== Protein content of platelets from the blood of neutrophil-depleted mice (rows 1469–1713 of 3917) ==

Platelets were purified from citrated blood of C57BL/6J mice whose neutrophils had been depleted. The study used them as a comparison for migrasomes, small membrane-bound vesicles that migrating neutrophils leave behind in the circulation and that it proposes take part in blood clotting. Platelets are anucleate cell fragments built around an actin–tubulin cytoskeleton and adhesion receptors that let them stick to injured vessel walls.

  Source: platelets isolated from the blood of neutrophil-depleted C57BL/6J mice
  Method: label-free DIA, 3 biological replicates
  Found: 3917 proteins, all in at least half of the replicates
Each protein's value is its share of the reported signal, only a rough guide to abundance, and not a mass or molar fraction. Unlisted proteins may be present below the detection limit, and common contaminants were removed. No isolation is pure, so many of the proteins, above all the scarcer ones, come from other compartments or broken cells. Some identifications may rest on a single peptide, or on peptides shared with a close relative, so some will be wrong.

Gene name,Protein name,Amount (ppm),Annotated in
Stk26,Serine/threonine-protein kinase 26,55,cytoplasm and Golgi
Shoc2,Leucine-rich repeat protein SHOC-2,55,cytoplasm and nucleus
Cul5,Cullin-5,54,nucleus
Ndufs4,"NADH dehydrogenase [ubiquinone] iron-sulfur protein 4, mitochondrial",54,mitochondrion
Ufc1,Ubiquitin-fold modifier-conjugating enzyme 1,54,
Akt1,RAC-alpha serine/threonine-protein kinase,54,cytoplasm and nucleus
Atp6v1c1,V-type proton ATPase subunit C 1,54,cytoplasmic vesicle and secretory vesicle
Acsl4,Long-chain-fatty-acid--CoA ligase 4,54,mitochondrion and peroxisome
Pdcd4,Programmed cell death protein 4,54,nucleus and cytoplasm
Exoc7,Exocyst complex component 7,54,cytoplasm and cytosol
Adsl,Adenylosuccinate lyase,54,
Arhgap25,Rho GTPase-activating protein 25,54,
Fus,RNA-binding protein FUS,54,nucleus
Azgp1,Zinc-alpha-2-glycoprotein,54,secreted
Ubqln2,Ubiquilin-2,54,cytoplasm and nucleus
Pard3b,Partitioning defective 3 homolog B,54,endomembrane system and cell junction
Nqo2,Ribosyldihydronicotinamide dehydrogenase [quinone],54,cytoplasm
Ksr1,Kinase suppressor of Ras 1,54,cytoplasm and membrane
Vps36,Vacuolar protein-sorting-associated protein 36,54,cytoplasm and endosome
Unc119b/Unc119,Protein unc-119 homolog B,54,cell projection and cilium
Dnph1,5-hydroxymethyl-dUMP N-hydrolase,54,cytoplasm and nucleus
Tom1,Target of Myb1 membrane trafficking protein,53,cytoplasm and endosome membrane
Cnpy2,Protein canopy homolog 2,53,endoplasmic reticulum
Cops2,COP9 signalosome complex subunit 2,53,cytoplasm and nucleus
Mpl,Thrombopoietin receptor,53,cell membrane and Golgi
Fam98a,Protein FAM98A,53,
Ptpn12,Tyrosine-protein phosphatase non-receptor type 12,53,cytoplasm and cell junction
Cmpk2,"UMP-CMP kinase 2, mitochondrial",53,mitochondrion
Stx7,Syntaxin-7,53,early endosome membrane
Ripk3,Receptor-interacting serine/threonine-protein kinase 3,53,cytoplasm and cytosol
Wbp2,WW domain-binding protein 2,53,cytoplasm and nucleus
Elavl1,ELAV-like protein 1,53,cytoplasm and nucleus
Clcn3,H(+)/Cl(-) exchange transporter 3,53,cytoplasmic vesicle and secretory vesicle membrane
Mat2b,Methionine adenosyltransferase 2 subunit beta,53,
Engase,Cytosolic endo-beta-N-acetylglucosaminidase,53,cytoplasm and cytosol
Selenof,Selenoprotein F,52,endoplasmic reticulum
Tango2,Transport and Golgi organization 2 homolog,52,cytoplasm and mitochondrion
Ruvbl1,RuvB-like 1,52,nucleus and nucleoplasm
Scamp3,Secretory carrier-associated membrane protein 3,52,membrane
Trap1,"Heat shock protein 75 kDa, mitochondrial",52,mitochondrion
Agpat3,1-acyl-sn-glycerol-3-phosphate acyltransferase gamma,52,endoplasmic reticulum and nucleus
Tnpo1,Transportin-1,52,cytoplasm and nucleus
Ppp2r5c,Serine/threonine-protein phosphatase 2A 56 kDa regulatory subunit gamma isoform,52,nucleus and chromosome
Gp6,Platelet glycoprotein VI,52,cell membrane
Vars1,Valine--tRNA ligase,52,
Pgm3,Phosphoacetylglucosamine mutase,52,
Bles03,UPF0696 protein C11orf68 homolog,52,
Itpa,Inosine triphosphate pyrophosphatase,52,cytoplasm
Slc25a12,"Electrogenic aspartate/glutamate antiporter SLC25A12, mitochondrial",52,mitochondrion
Agps,"Alkyldihydroxyacetonephosphate synthase, peroxisomal",52,peroxisome
Rps4x,Small ribosomal subunit protein eS4,52,cytoplasm and nucleus
Mff,Mitochondrial fission factor,52,mitochondrion and peroxisome
Tsc22d4,TSC22 domain family protein 4,52,nucleus and cytoplasm
Ahsg,Alpha-2-HS-glycoprotein,52,secreted
Plekha2,Pleckstrin homology domain-containing family A member 2,52,cytoplasm and cell membrane
Gtpbp1,GTP-binding protein 1,51,cytoplasm
Flnb,Filamin-B,51,cytoplasm and cell cortex
Krt7,"Keratin, type II cytoskeletal 7",51,
Acp2,Lysosomal acid phosphatase,51,lysosome
Strn,Striatin,51,cytoplasm and membrane
Taok1,Serine/threonine-protein kinase TAO1,51,cytoplasm
Pdxk,Pyridoxal kinase,51,cytoplasm and cytosol
Ndufa6,NADH dehydrogenase [ubiquinone] 1 alpha subcomplex subunit 6,51,mitochondrion
Gabarapl2,Gamma-aminobutyric acid receptor-associated protein-like 2,51,cytoplasmic vesicle and autophagosome
Ngp,Neutrophilic granule protein,51,secreted and cytoplasmic granule
Pofut1,GDP-fucose protein O-fucosyltransferase 1,51,endoplasmic reticulum
Stam,Signal transducing adapter molecule 1,51,cytoplasm and early endosome membrane
Hycc1,Hyccin,51,cytoplasm and cytosol
Sh3glb2,Endophilin-B2,51,cytoplasm
Hs1bp3,HCLS1-binding protein 3,51,
Tmem63a,Mechanosensitive cation channel TMEM63A,51,lysosome and early endosome membrane
Spr,Sepiapterin reductase,51,cytoplasm
Mtap,S-methyl-5'-thioadenosine phosphorylase,51,cytoplasm and nucleus
Rer1,Protein RER1,51,Golgi
Rabggta,Geranylgeranyl transferase type-2 subunit alpha,51,
Rpl39,Large ribosomal subunit protein eL39,51,cytoplasm
Ighv1-62-3/Ighv1-72,Ig heavy chain V region 1-62-3,51,
Gskip,GSK3B-interacting protein,50,cytoplasm and nucleus
Rela,Transcription factor p65,50,nucleus and cytoplasm
Gmppb,Mannose-1-phosphate guanylyltransferase catalytic subunit beta,50,cytoplasm
F2rl2,Proteinase-activated receptor 3,50,cell membrane
Ndufs3,"NADH dehydrogenase [ubiquinone] iron-sulfur protein 3, mitochondrial",50,mitochondrion
Ptgr2,Prostaglandin reductase 2,50,cytoplasm
F2,Prothrombin,50,
Oxsr1,Serine/threonine-protein kinase OSR1,50,cytoplasm
Gcn1,Stalled ribosome sensor GCN1,49,cytoplasm
Ppfia2,Liprin-alpha-2,49,cytoplasm and cell surface
Uba5,Ubiquitin-like modifier-activating enzyme 5,49,cytoplasm and nucleus
Asah1,Acid ceramidase,49,lysosome and secreted
Dcun1d1,DCN1-like protein 1,49,nucleus and cytoplasm
Ergic1,Endoplasmic reticulum-Golgi intermediate compartment protein 1,49,endoplasmic reticulum and Golgi
Myo18a,Unconventional myosin-XVIIIa,49,Golgi and cytoplasm
Rpl23,Large ribosomal subunit protein uL14,49,cytoplasm
Mrps28,Small ribosomal subunit protein bS1m,49,mitochondrion
Cbl,E3 ubiquitin-protein ligase CBL,49,cytoplasm and cell membrane
Aacs,Acetoacetyl-CoA synthetase,49,cytoplasm and cytosol
Vps25,Vacuolar protein-sorting-associated protein 25,49,cytoplasm and endosome membrane
Tsfm,"Elongation factor Ts, mitochondrial",49,mitochondrion
Asph,Aspartyl/asparaginyl beta-hydroxylase,49,endoplasmic reticulum and sarcoplasmic reticulum membrane
Preb,Guanine nucleotide-exchange factor SEC12,49,endoplasmic reticulum and nucleus
Ppih,Peptidyl-prolyl cis-trans isomerase H,49,nucleus and cytoplasm
Gucy1b1,Guanylate cyclase soluble subunit beta-1,49,cytoplasm
Ppp1r2,Protein phosphatase inhibitor 2,49,
Aldh16a1,Aldehyde dehydrogenase family 16 member A1,49,
P2ry12,P2Y purinoceptor 12,49,cell membrane
Plec,Plectin,49,cytoplasm and cytoskeleton
Tkfc,Triokinase/FMN cyclase,49,
Cops6,COP9 signalosome complex subunit 6,49,cytoplasm and nucleus
Lman2l,VIP36-like protein,49,endoplasmic reticulum and Golgi
Lrba,Lipopolysaccharide-responsive and beige-like anchor protein,49,cell membrane and endoplasmic reticulum
Gnb2,Guanine nucleotide-binding protein G(I)/G(S)/G(T) subunit beta-2,48,cytoplasm and perinuclear region
Ube2i,SUMO-conjugating enzyme UBC9,48,nucleus and cytoplasm
Kcnab2,Voltage-gated potassium channel subunit beta-2,48,cytoplasm and membrane
Abhd17b,Alpha/beta hydrolase domain-containing protein 17B,48,cell membrane and recycling endosome membrane
Eif6,Eukaryotic translation initiation factor 6,48,cytoplasm and nucleus
Hnrnpf,Heterogeneous nuclear ribonucleoprotein F,48,nucleus and nucleoplasm
Gfer,FAD-linked sulfhydryl oxidase ALR,48,mitochondrion
Pfas,Phosphoribosylformylglycinamidine synthase,48,cytoplasm
Mavs,Mitochondrial antiviral-signaling protein,48,mitochondrion and peroxisome
Acbd3,Golgi resident protein GCP60,48,Golgi and mitochondrion
Nap1l4,Nucleosome assembly protein 1-like 4,48,nucleus and cytoplasm
Nln,"Neurolysin, mitochondrial",48,mitochondrion and cytoplasm
Adprh,ADP-ribosylhydrolase ARH1,48,
Stk3,Serine/threonine-protein kinase 3,48,cytoplasm and nucleus
Pin1,Peptidyl-prolyl cis-trans isomerase NIMA-interacting 1,48,nucleus and cytoplasm
Capn5,Calpain-5,48,
Mtss1,Protein MTSS 1,48,cytoplasm and cytoskeleton
Hint2,Adenosine 5'-monophosphoramidase HINT2,48,mitochondrion
Upf1,Regulator of nonsense transcripts 1,48,cytoplasm and p-body
Ahcyl1,S-adenosylhomocysteine hydrolase-like protein 1,48,endoplasmic reticulum and cytoplasm
Bcap31,B-cell receptor-associated protein 31,47,endoplasmic reticulum
Ppip5k2,Inositol hexakisphosphate and diphosphoinositol-pentakisphosphate kinase 2,47,cytoplasm and cytosol
Tmem19,Transmembrane protein 19,47,membrane
Vbp1,Prefoldin subunit 3,47,cytoplasm and nucleus
Cdk5,Cyclin-dependent kinase 5,47,nucleus and cytoplasm
Eif3g,Eukaryotic translation initiation factor 3 subunit G,47,cytoplasm and nucleus
Pde6d,"Retinal rod rhodopsin-sensitive cGMP 3',5'-cyclic phosphodiesterase subunit delta",47,cytoplasm and cytosol
Ptk2,Focal adhesion kinase 1,47,cell junction and focal adhesion
Hgs,Hepatocyte growth factor-regulated tyrosine kinase substrate,47,cytoplasm and early endosome membrane
Strn3,Striatin-3,47,cytoplasm and membrane
Apaf1,Apoptotic protease-activating factor 1,47,cytoplasm
Isoc2a,Isochorismatase domain-containing protein 2A,47,cytoplasm and nucleus
Commd2,COMM domain-containing protein 2,47,cytoplasm
Atp9b,Probable phospholipid-transporting ATPase IIB,47,Golgi
Shmt1,"Serine hydroxymethyltransferase, cytosolic",47,cytoplasm
Svil,Supervillin,47,cell membrane and cytoplasm
Acsl1,Long-chain-fatty-acid--CoA ligase 1,47,mitochondrion and peroxisome
Huwe1,E3 ubiquitin-protein ligase HUWE1,47,cytoplasm and nucleus
Dlg3,Disks large homolog 3,47,
Cast,Calpastatin,47,
Acot8,Acyl-coenzyme A thioesterase 8,47,peroxisome
Pts,6-pyruvoyl tetrahydrobiopterin synthase,47,
Slc4a1,Band 3 anion transport protein,47,cell membrane and basolateral cell membrane
Rilp,Rab-interacting lysosomal protein,47,late endosome membrane and lysosome
Trappc5,Trafficking protein particle complex subunit 5,46,Golgi and endoplasmic reticulum
Pecr,Peroxisomal trans-2-enoyl-CoA reductase,46,peroxisome
Atg7,Ubiquitin-like modifier-activating enzyme ATG7,46,cytoplasm and preautophagosomal structure
Alg9,"Alpha-1,2-mannosyltransferase ALG9",46,endoplasmic reticulum
Eif4a2,Eukaryotic initiation factor 4A-II,46,
Arl6ip1,ADP-ribosylation factor-like protein 6-interacting protein 1,46,endomembrane system and endoplasmic reticulum
Ptp4a2,Protein tyrosine phosphatase type IVA 2,46,cell membrane and early endosome
Lrrc1,Leucine-rich repeat-containing protein 1,46,cytoplasm and membrane
Dapp1,Dual adapter for phosphotyrosine and 3-phosphotyrosine and 3-phosphoinositide,46,cytoplasm and membrane
Sphk2,Sphingosine kinase 2,46,lysosome and cytoplasm
Nfu1,"NFU1 iron-sulfur cluster scaffold homolog, mitochondrial",46,mitochondrion and cytoplasm
Mbp,Myelin basic protein,46,myelin membrane and cytoplasm
Rps2,Small ribosomal subunit protein uS5,46,cytoplasm and nucleus
Synj2bp,Synaptojanin-2-binding protein,46,mitochondrion and cytoplasm
Npl,N-acetylneuraminate lyase,46,cytoplasm
Ufl1,E3 UFM1-protein ligase 1,46,endoplasmic reticulum and cytoplasm
Apod,Apolipoprotein D,46,secreted
Lclat1,Lysocardiolipin acyltransferase 1,46,endoplasmic reticulum
Atp1a2,Sodium/potassium-transporting ATPase subunit alpha-2,46,membrane and cell membrane
Pycr3,Pyrroline-5-carboxylate reductase 3,46,cytoplasm
Czib,CXXC motif containing zinc binding protein,46,
Aip,AH receptor-interacting protein,46,cytoplasm
Limd2,LIM domain-containing protein 2,46,cytoplasm and nucleus
Cuta,Protein CutA,46,
S100a8,Protein S100-A8,45,secreted and cytoplasm
Nudt3,Diphosphoinositol polyphosphate phosphohydrolase 1,45,cytoplasm and nucleus
Lrch3,DISP complex protein LRCH3,45,cytoplasm
Fadd,FAS-associated death domain protein,45,cytoplasm
Aven,Cell death regulator Aven,45,endomembrane system
Ubap2l,Ubiquitin-associated protein 2-like,45,nucleus and chromosome
Nsdhl,"Sterol-4-alpha-carboxylate 3-dehydrogenase, decarboxylating",45,endoplasmic reticulum and lipid droplet
Cltb,Clathrin light chain B,45,cytoplasmic vesicle membrane and membrane
Atg4a,Cysteine protease ATG4A,45,cytoplasm
Rhof,Rho-related GTP-binding protein RhoF,45,cell membrane and cytoplasm
Hsdl1,Inactive hydroxysteroid dehydrogenase-like protein 1,45,mitochondrion
Gspt1,Eukaryotic peptide chain release factor GTP-binding subunit ERF3A,45,
Esam,Endothelial cell-selective adhesion molecule,45,cell junction and adherens junction
Itsn2,Intersectin-2,45,cytoplasm
Actr1a,Alpha-centractin,44,cytoplasm and cytoskeleton
Galnt1,Polypeptide N-acetylgalactosaminyltransferase 1,44,Golgi and secreted
Orm1,Alpha-1-acid glycoprotein 1,44,secreted
Dhx29,ATP-dependent RNA helicase DHX29,44,cytoplasm
Mccc2,"Methylcrotonoyl-CoA carboxylase beta chain, mitochondrial",44,mitochondrion
Ndufb3,NADH dehydrogenase [ubiquinone] 1 beta subcomplex subunit 3,44,mitochondrion
Tap2,Antigen peptide transporter 2,44,endoplasmic reticulum
Prkaa1,5'-AMP-activated protein kinase catalytic subunit alpha-1,44,cytoplasm and nucleus
Gfus,GDP-L-fucose synthase,44,
Lin7c,Protein lin-7 homolog C,44,cell membrane and basolateral cell membrane
Ermp1,Endoplasmic reticulum metallopeptidase 1,44,endoplasmic reticulum
Limk1,LIM domain kinase 1,44,cytoplasm and nucleus
Grhpr,Glyoxylate reductase/hydroxypyruvate reductase,44,
Opa3,Optic atrophy 3 protein homolog,44,mitochondrion
Rpl35,Large ribosomal subunit protein uL29,44,cytoplasm
P01644,Ig kappa chain V-V region HP R16.7,44,
Fam177a1,Protein FAM177A1,44,
Trafd1,TRAF-type zinc finger domain-containing protein 1,44,
Gls,"Glutaminase kidney isoform, mitochondrial",44,mitochondrion and cytoplasm
Gchfr,GTP cyclohydrolase 1 feedback regulatory protein,44,nucleus and cytoplasm
Gmps,GMP synthase [glutamine-hydrolyzing],44,cytoplasm and cytosol
Fbxo6,F-box only protein 6,44,cytoplasm
Lmna,Prelamin-A/C,44,nucleus and nucleoplasm
Pdgfb,Platelet-derived growth factor subunit B,44,secreted
Mgat1,"Alpha-1,3-mannosyl-glycoprotein 2-beta-N-acetylglucosaminyltransferase",44,Golgi and cytoplasm
Anxa1,Annexin A1,44,nucleus and cytoplasm
Rab4b,Ras-related protein Rab-4B,44,cell membrane and early endosome membrane
Mup20,Major urinary protein 20,43,secreted
Rad23b,UV excision repair protein RAD23 homolog B,43,nucleus and cytoplasm
Ndufv2,"NADH dehydrogenase [ubiquinone] flavoprotein 2, mitochondrial",43,mitochondrion
Tcp11l1,T-complex protein 11-like protein 1,43,
Ctbp1,C-terminal-binding protein 1,43,cytoplasm and nucleus
Pkn1,Serine/threonine-protein kinase N1,43,cytoplasm and nucleus
Nipsnap2,Protein NipSnap homolog 2,43,mitochondrion and cytoplasm
Golph3,Golgi phosphoprotein 3,43,Golgi and mitochondrion
Naa25,"N-alpha-acetyltransferase 25, NatB auxiliary subunit",43,cytoplasm
Gorasp2,Golgi reassembly-stacking protein 2,43,Golgi and endoplasmic reticulum
Tec,Tyrosine-protein kinase Tec,43,cytoplasm and cell membrane
Ppm1b,Protein phosphatase 1B,43,cytoplasm and cytosol
Rpl5,Large ribosomal subunit protein uL18,43,cytoplasm and nucleus
Cyth3,Cytohesin-3,43,cytoplasm and cytosol
Zfpl1,Zinc finger protein-like 1,43,Golgi
Eif4ebp1,Eukaryotic translation initiation factor 4E-binding protein 1,43,cytoplasm and nucleus
Rbp1,Retinol-binding protein 1,43,cytoplasm and lipid droplet
Nudt5,ADP-sugar pyrophosphatase,43,nucleus
Acat2,"Acetyl-CoA acetyltransferase, cytosolic",43,cytoplasm and cytosol
Fam110b,Protein FAM110B,43,cytoplasm and cytoskeleton
Snx6,Sorting nexin-6,43,early endosome membrane and cytoplasmic vesicle
Cdk5rap3,CDK5 regulatory subunit-associated protein 3,43,endoplasmic reticulum and cytoplasm
Tnik,Traf2 and NCK-interacting protein kinase,43,nucleus and cytoplasm
Cstf2,Cleavage stimulation factor subunit 2,43,nucleus
Akr7a2,Aflatoxin B1 aldehyde reductase member 2,43,mitochondrion and Golgi
Lactb2,Endoribonuclease LACTB2,43,mitochondrion